PF3D7_0703900 – Uncharacterized protein, Plasmodium falciparum

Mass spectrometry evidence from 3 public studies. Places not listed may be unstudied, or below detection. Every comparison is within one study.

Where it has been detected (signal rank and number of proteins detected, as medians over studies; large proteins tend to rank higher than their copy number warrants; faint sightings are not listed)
* asexual blood stage (Plasmodium falciparum with Homo sapiens)	#1100 of 5900 (1 study)
* gametocytes	#1100 of 4300 (1 study)
* cultured cells	#1200 of 3800 (2 studies, 430 to 1900)